Staphylococcus aureus SAUSA300_1725 (Transaldolase) [A0A0H2XET4]

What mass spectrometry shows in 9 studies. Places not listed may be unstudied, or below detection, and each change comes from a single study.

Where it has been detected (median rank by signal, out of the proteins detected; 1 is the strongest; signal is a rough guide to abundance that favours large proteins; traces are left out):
- cultured cells  no. 270 of 1400 (7 studies, 95 to 410)

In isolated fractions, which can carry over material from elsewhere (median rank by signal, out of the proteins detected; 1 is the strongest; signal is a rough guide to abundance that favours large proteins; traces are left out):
- cultured cells, cell surface  no. 70 of 560 (1 study)
- cultured cells, culture medium  no. 170 of 950 (2 studies, 120 to 210)

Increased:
- 500 µM 2,2-dipyridyl (6 h) vs untreated — Staphylococcus aureus USA300 LAC wild-type cells grown in TSB — 2.7-fold (n=3)
- 6 µM L15 (5 h) vs DMSO — Staphylococcus aureus USA300 Lac (JE2) cells — 2-fold (n=4)
- 16 h vs 3 h of growth — cells of Staphylococcus aureus USA300 LAC grown in TSB — 2.3-fold (n=4)
- growth on bovine serum vs growth on BHI — Staphylococcus aureus JE2 (MRSA) cultures grown on agar — 2.3-fold (n=5)

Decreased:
- growth in milk vs growth on bovine serum — Staphylococcus aureus JE2 (MRSA) cultures grown on agar — 2.4-fold (n=5)